**aurka-a (Aurora kinase A-A), Xenopus laevis**

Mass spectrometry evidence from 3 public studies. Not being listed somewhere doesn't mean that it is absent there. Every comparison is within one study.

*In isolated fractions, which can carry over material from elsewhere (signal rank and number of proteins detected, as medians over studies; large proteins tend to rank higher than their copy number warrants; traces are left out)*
egg extract, chromatin	no. 280 of 1100 (2 studies, 270 to 290)

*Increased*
dexamethasone (24 h) vs not induced [Xenopus laevis A6-MCI kidney epithelial cells (inducible Multicilin)]: quantified only in 24 h (n=3)

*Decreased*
Polk depletion vs mock depletion, on UV-C treated sperm chromatin [chromatin-bound proteins from sperm chromatin incubated in Xenopus laevis egg extract]: 1.5× (n=4)